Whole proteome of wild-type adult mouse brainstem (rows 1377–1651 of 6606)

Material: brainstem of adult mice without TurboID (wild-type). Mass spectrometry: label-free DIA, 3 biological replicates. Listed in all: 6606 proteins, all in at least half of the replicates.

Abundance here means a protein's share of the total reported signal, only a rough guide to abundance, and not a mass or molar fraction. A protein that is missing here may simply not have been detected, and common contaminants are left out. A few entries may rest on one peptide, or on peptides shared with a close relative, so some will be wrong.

rank	symbol	description	share (ppm)
1377	Gpld1	Phosphatidylinositol-glycan-specific phospholipase D	76
1378	Pnpo	Pyridoxine-5'-phosphate oxidase	76
1379	Grb2	Growth factor receptor-bound protein 2	76
1380	Rtcb	RNA-splicing ligase RtcB homolog	76
1381	Psmc1	26S proteasome regulatory subunit 4	76
1382	Scn2b	Sodium channel regulatory subunit beta-2	76
1383	Scn1a	Sodium channel protein type 1 subunit alpha	76
1384	Ppp5c	Serine/threonine-protein phosphatase 5	76
1385	Elavl2	ELAV-like protein 2	76
1386	Kiaa0319l	Dyslexia-associated protein KIAA0319-like protein	76
1387	Strn4	Striatin-4	76
1388	Gnb5	Guanine nucleotide-binding protein subunit beta-5	76
1389	Dpp10	Inactive dipeptidyl peptidase 10	76
1390	Lrrc59	Leucine-rich repeat-containing protein 59	76
1391	Plekho2	Pleckstrin homology domain-containing family O member 2	75
1392	Fkbp8	Peptidyl-prolyl cis-trans isomerase FKBP8	75
1393	Src	Proto-oncogene tyrosine-protein kinase Src	75
1394	Srp54	Signal recognition particle subunit SRP54	75
1395	Rnh1	Ribonuclease inhibitor	75
1396	Dmtn	Dematin	75
1397	Usp9x	Ubiquitin carboxyl-terminal hydrolase 9X	75
1398	Pnp	Purine nucleoside phosphorylase	75
1399	Prcd	Photoreceptor disk component PRCD	74
1400	Rpl7a	Large ribosomal subunit protein eL8	74
1401	Nfs1	Cysteine desulfurase	74
1402	Nid1	Nidogen-1	74
1403	Kiaa0513	Uncharacterized protein KIAA0513	74
1404	Ebag9	Receptor-binding cancer antigen expressed on SiSo cells	74
1405	Kbtbd11	Kelch repeat and BTB domain-containing protein 11	74
1406	Ctnnb1	Catenin beta-1	74
1407	Mtx2	Metaxin-2	74
1408	Eci2	Enoyl-CoA delta isomerase 2	74
1409	Sdf4	45 kDa calcium-binding protein	74
1410	Fundc2	FUN14 domain-containing protein 2	74
1411	Rps5	Small ribosomal subunit protein uS7	74
1412	Ear1	Eosinophil cationic protein 1	74
1413	Rpl38	Large ribosomal subunit protein eL38	74
1414	Cda	Cytidine deaminase	74
1415	Ppp2r5b	Serine/threonine-protein phosphatase 2A 56 kDa regulatory subunit beta isoform	74
1416	Opa3	Optic atrophy 3 protein homolog	74
1417	Fdps	Farnesyl pyrophosphate synthase	74
1418	Psmd1	26S proteasome non-ATPase regulatory subunit 1	73
1419	Ap3d1	AP-3 complex subunit delta-1	73
1420	Ado	2-aminoethanethiol dioxygenase	73
1421	Cul3	Cullin-3	73
1422	Kif5c	Kinesin heavy chain isoform 5C	73
1423	Ctnna1	Catenin alpha-1	73
1424	Nmral1	NmrA-like family domain-containing protein 1	73
1425	Dlg2	Disks large homolog 2	73
1426	Srrt	Serrate RNA effector molecule homolog	73
1427	Eif2s1	Eukaryotic translation initiation factor 2 subunit 1	73
1428	Stx12	Syntaxin-12	73
1429	Csde1	Cold shock domain-containing protein E1	73
1430	Bcap31	B-cell receptor-associated protein 31	73
1431	Gmps	GMP synthase [glutamine-hydrolyzing]	73
1432	Cmas	N-acylneuraminate cytidylyltransferase	73
1433	Rgs14	Regulator of G-protein signaling 14	73
1434	Map7d2	MAP7 domain-containing protein 2	73
1435	Fbxo9	F-box only protein 9	73
1436	Psmd8	26S proteasome non-ATPase regulatory subunit 8	72
1437	Fyn	Tyrosine-protein kinase Fyn	72
1438	Comtd1	Catechol O-methyltransferase domain-containing protein 1	72
1439	Ktn1	Kinectin	72
1440	Eml2	Echinoderm microtubule-associated protein-like 2	72
1441	Ankrd27	Ankyrin repeat domain-containing protein 27	72
1442	Rell2	RELT-like protein 2	72
1443	Diras1	GTP-binding protein Di-Ras1	72
1444	Ncoa2	Nuclear receptor coactivator 2	72
1445	Eif5	Eukaryotic translation initiation factor 5	72
1446	Clasp1	CLIP-associating protein 1	72
1447	Pdia4	Protein disulfide-isomerase A4	72
1448	Mtx1	Metaxin-1	72
1449	Myo18a	Unconventional myosin-XVIIIa	72
1450	Ppp1ca	Serine/threonine-protein phosphatase PP1-alpha catalytic subunit	71
1451	Rplp1	Large ribosomal subunit protein P1	71
1452	Dnpep	Aspartyl aminopeptidase	71
1453	Hebp1	Heme-binding protein 1	71
1454	Rnf34	E3 ubiquitin-protein ligase RNF34	71
1455	Myef2	Myelin expression factor 2	71
1456	Hnrnpf	Heterogeneous nuclear ribonucleoprotein F	71
1457	Twf1	Twinfilin-1	71
1458	Mogs	Mannosyl-oligosaccharide glucosidase	71
1459	Dip2b	Disco-interacting protein 2 homolog B	71
1460	Macrod1	ADP-ribose glycohydrolase MACROD1	71
1461	Gabrb2	Gamma-aminobutyric acid receptor subunit beta-2	71
1462	Uggt1	UDP-glucose:glycoprotein glucosyltransferase 1	71
1463	Btf3l4	Transcription factor BTF3 homolog 4	71
1464	Cuta	Protein CutA	71
1465	Slc25a20	Mitochondrial carnitine/acylcarnitine carrier protein	70
1466	Iqsec2	IQ motif and SEC7 domain-containing protein 2	70
1467	Adissp	Adipose-secreted signaling protein	70
1468	Snrpd3	Small nuclear ribonucleoprotein Sm D3	70
1469	L1cam	Neural cell adhesion molecule L1	70
1470	Cygb	Cytoglobin	70
1471	Ca8	Carbonic anhydrase-related protein	70
1472	Prune1	Exopolyphosphatase PRUNE1	70
1473	Mien1	Migration and invasion enhancer 1	70
1474	Kcnc1	Voltage-gated potassium channel KCNC1	70
1475	Serpinb6	Serpin B6	70
1476	Blvrb	Flavin reductase (NADPH)	70
1477	Itpa	Inosine triphosphate pyrophosphatase	70
1478	Rps23	Small ribosomal subunit protein uS12	70
1479	Cops7a	COP9 signalosome complex subunit 7a	70
1480	Cmtr1	Cap-specific mRNA (nucleoside-2'-O-)-methyltransferase 1	70
1481	Chmp4b	Charged multivesicular body protein 4b	70
1482	Pafah1b3	Platelet-activating factor acetylhydrolase IB subunit alpha1	70
1483	Slc9a1	Sodium/hydrogen exchanger 1	70
1484	Fgf12	Fibroblast growth factor 12	69
1485	Setd3	Actin-histidine N-methyltransferase	69
1486	Rpl18a	Large ribosomal subunit protein eL20	69
1487	Dock1	Dedicator of cytokinesis protein 1	69
1488	Rab6b	Ras-related protein Rab-6B	69
1489	Sarnp	SAP domain-containing ribonucleoprotein	69
1490	Aoc3	Amine oxidase [copper-containing] 3	69
1491	Chordc1	Cysteine and histidine-rich domain-containing protein 1	69
1492	Vwa8	von Willebrand factor A domain-containing protein 8	69
1493	Cryz	Quinone oxidoreductase	69
1494	Plcxd3	PI-PLC X domain-containing protein 3	69
1495	Ddb1	DNA damage-binding protein 1	69
1496	Psmc6	26S proteasome regulatory subunit 10B	69
1497	Selenbp1	Methanethiol oxidase	69
1498	Cdipt	CDP-diacylglycerol--inositol 3-phosphatidyltransferase	69
1499	Abi1	Abl interactor 1	69
1500	Hsd17b8	(3R)-3-hydroxyacyl-CoA dehydrogenase	69
1501	Prdm8	PR domain zinc finger protein 8	68
1502	Ccr7	C-C chemokine receptor type 7	68
1503	Zzef1	Zinc finger ZZ-type and EF-hand domain-containing protein 1	68
1504	Ppp3cb	Serine/threonine-protein phosphatase 2B catalytic subunit beta isoform	68
1505	Rpl15	Large ribosomal subunit protein eL15	68
1506	Nans	N-acetylneuraminate-9-phosphate synthase	68
1507	Eif4e	Eukaryotic translation initiation factor 4E	68
1508	Zfp184	Zinc finger protein 184	68
1509	Lcp1	Plastin-2	68
1510	Polb	DNA polymerase beta	68
1511	Asah1	Acid ceramidase	68
1512	Pfdn2	Prefoldin subunit 2	67
1513	Metap2	Methionine aminopeptidase 2	67
1514	Urod	Uroporphyrinogen decarboxylase	67
1515	Fxyd7	FXYD domain-containing ion transport regulator 7	67
1516	Pam	Peptidyl-glycine alpha-amidating monooxygenase	67
1517	Inpp1	Inositol polyphosphate 1-phosphatase	67
1518	Ppp2r5e	Serine/threonine-protein phosphatase 2A 56 kDa regulatory subunit epsilon isoform	67
1519	Neu2	Sialidase-2	67
1520	Lnpep	Leucyl-cystinyl aminopeptidase	67
1521	Map2k4	Dual specificity mitogen-activated protein kinase kinase 4	67
1522	Dhx9	ATP-dependent RNA helicase A	67
1523	Cul5	Cullin-5	67
1524	Reps1	RalBP1-associated Eps domain-containing protein 1	67
1525	Cops4	COP9 signalosome complex subunit 4	67
1526	Rps17	Small ribosomal subunit protein eS17	67
1527	Nmt1	Glycylpeptide N-tetradecanoyltransferase 1	67
1528	Khsrp	Far upstream element-binding protein 2	67
1529	Pa2g4	Proliferation-associated protein 2G4	66
1530	Vars1	Valine--tRNA ligase	66
1531	Ppp1r2	Protein phosphatase inhibitor 2	66
1532	Plrg1	Pleiotropic regulator 1	66
1533	Twf2	Twinfilin-2	66
1534	Hsdl1	Inactive hydroxysteroid dehydrogenase-like protein 1	66
1535	Cdc42ep2	Cdc42 effector protein 2	66
1536	Tceal5	Transcription elongation factor A protein-like 5	65
1537	Abcb8	Mitochondrial potassium channel ATP-binding subunit	65
1538	Enoph1	Enolase-phosphatase E1	65
1539	Pspc1	Paraspeckle component 1	65
1540	Elavl1	ELAV-like protein 1	65
1541	Rpl21	Large ribosomal subunit protein eL21	65
1542	Hpca	Neuron-specific calcium-binding protein hippocalcin	65
1543	Nif3l1	NIF3-like protein 1	65
1544	Praf2	PRA1 family protein 2	65
1545	Tln2	Talin-2	65
1546	S1pr1	Sphingosine 1-phosphate receptor 1	65
1547	Prep	Prolyl endopeptidase	65
1548	Rpl35a	Large ribosomal subunit protein eL33	65
1549	Ddx3y	ATP-dependent RNA helicase DDX3Y	65
1550	Fam177a1	Protein FAM177A1	65
1551	Scn4b	Sodium channel regulatory subunit beta-4	65
1552	Mpi	Mannose-6-phosphate isomerase	65
1553	Mtap	S-methyl-5'-thioadenosine phosphorylase	65
1554	Pcyt2	Ethanolamine-phosphate cytidylyltransferase	65
1555	Sema7a	Semaphorin-7A	65
1556	Rab15	Ras-related protein Rab-15	65
1557	Cds1	Phosphatidate cytidylyltransferase 1	65
1558	Acot3	Acyl-coenzyme A thioesterase 3	65
1559	Nisch	Nischarin	64
1560	Fkbpl	FK506-binding protein-like	64
1561	Srsf5	Serine/arginine-rich splicing factor 5	64
1562	Fam136a	Protein FAM136A	64
1563	Thop1	Thimet oligopeptidase	64
1564	G3bp2	Ras GTPase-activating protein-binding protein 2	64
1565	Cryl1	Lambda-crystallin homolog	64
1566	Ppm1e	Protein phosphatase 1E	64
1567	Myo6	Unconventional myosin-VI	64
1568	Doc2a	Double C2-like domain-containing protein alpha	64
1569	Abr	Active breakpoint cluster region-related protein	64
1570	Apod	Apolipoprotein D	64
1571	Phlpp1	PH domain leucine-rich repeat-containing protein phosphatase 1	64
1572	Tmem256	Transmembrane protein 256	64
1573	Snd1	Staphylococcal nuclease domain-containing protein 1	64
1574	Hsd17b11	Estradiol 17-beta-dehydrogenase 11	64
1575	Gpx1	Glutathione peroxidase 1	64
1576	Armc1	Armadillo repeat-containing protein 1	64
1577	Eif4b	Eukaryotic translation initiation factor 4B	64
1578	Bbs1	BBSome complex member BBS1	64
1579	Psmd14	26S proteasome non-ATPase regulatory subunit 14	63
1580	Snrpd2	Small nuclear ribonucleoprotein Sm D2	63
1581	Rhot2	Mitochondrial Rho GTPase 2	63
1582	Gclm	Glutamate--cysteine ligase regulatory subunit	63
1583	Slc7a5	Large neutral amino acids transporter small subunit 1	63
1584	Pgls	6-phosphogluconolactonase	63
1585	Cbx3	Chromobox protein homolog 3	63
1586	Rogdi	Protein rogdi homolog	63
1587	Gapvd1	GTPase-activating protein and VPS9 domain-containing protein 1	63
1588	Rgs10	Regulator of G-protein signaling 10	63
1589	Ppp1r9b	Neurabin-2	63
1590	Cep170b	Centrosomal protein of 170 kDa protein B	63
1591	Ampd2	AMP deaminase 2	63
1592	Dnajb2	DnaJ homolog subfamily B member 2	63
1593	Snrnp200	U5 small nuclear ribonucleoprotein 200 kDa helicase	63
1594	Anln	Anillin	63
1595	Lamc1	Laminin subunit gamma-1	63
1596	Brox	BRO1 domain-containing protein BROX	63
1597	Psmc2	26S proteasome regulatory subunit 7	63
1598	Prkd3	Serine/threonine-protein kinase D3	63
1599	Tcea1	Transcription elongation factor A protein 1	63
1600	Ssrp1	FACT complex subunit SSRP1	63
1601	Kctd16	BTB/POZ domain-containing protein KCTD16	63
1602	Trappc10	Trafficking protein particle complex subunit 10	62
1603	Gnpnat1	Glucosamine 6-phosphate N-acetyltransferase	62
1604	Ahi1	Jouberin	62
1605	Uchl3	Ubiquitin carboxyl-terminal hydrolase isozyme L3	62
1606	Txndc12	Thioredoxin domain-containing protein 12	62
1607	Dbnl	Drebrin-like protein	62
1608	Bag3	BAG family molecular chaperone regulator 3	62
1609	Hspa2	Heat shock-related 70 kDa protein 2	62
1610	Srm	Spermidine synthase	62
1611	Adprh	ADP-ribosylhydrolase ARH1	62
1612	Atp11b	Phospholipid-transporting ATPase IF	62
1613	Them6	Protein THEM6	62
1614	Afg3l2	Mitochondrial inner membrane m-AAA protease component AFG3L2	62
1615	Lin7c	Protein lin-7 homolog C	62
1616	Traf3	TNF receptor-associated factor 3	62
1617	Rab8a	Ras-related protein Rab-8A	62
1618	Cdh2	Cadherin-2	61
1619	Qki	KH domain-containing RNA-binding protein QKI	61
1620	Aifm3	Apoptosis-inducing factor 3	61
1621	Atad3a	ATPase family AAA domain-containing protein 3A	61
1622	Snrpd1	Small nuclear ribonucleoprotein Sm D1	61
1623	Psmd13	26S proteasome non-ATPase regulatory subunit 13	61
1624	Cdh13	Cadherin-13	61
1625	Esyt1	Extended synaptotagmin-1	61
1626	Pih1d1	PIH1 domain-containing protein 1	61
1627	Phldb1	Pleckstrin homology-like domain family B member 1	61
1628	Gprasp3	G protein-coupled receptor associated sorting protein 3	61
1629	App	Amyloid-beta precursor protein	61
1630	Ufc1	Ubiquitin-fold modifier-conjugating enzyme 1	61
1631	Tmx3	Protein disulfide-isomerase TMX3	61
1632	Ddost	Dolichyl-diphosphooligosaccharide--protein glycosyltransferase 48 kDa subunit	61
1633	Bzw1	eIF5-mimic protein 2	61
1634	Eprs1	Bifunctional glutamate/proline--tRNA ligase	60
1635	Clvs1	Clavesin-1	60
1636	Ehd1	EH domain-containing protein 1	60
1637	Pacs1	Phosphofurin acidic cluster sorting protein 1	60
1638	Ppil1	Peptidyl-prolyl cis-trans isomerase-like 1	60
1639	Sv2b	Synaptic vesicle glycoprotein 2B	60
1640	Agrn	Agrin	60
1641	Smap2	Stromal membrane-associated protein 2	60
1642	Edf1	Endothelial differentiation-related factor 1	60
1643	Klc1	Kinesin light chain 1	60
1644	Dgkq	Diacylglycerol kinase theta	60
1645	Dclk1	Serine/threonine-protein kinase DCLK1	60
1646	Map6d1	MAP6 domain-containing protein 1	59
1647	Sec14l2	SEC14-like protein 2	59
1648	Hmga1	High mobility group protein HMG-I/HMG-Y	59
1649	Ipo7	Importin-7	59
1650	Cav1	Caveolin-1	59
1651	Sord	Sorbitol dehydrogenase	59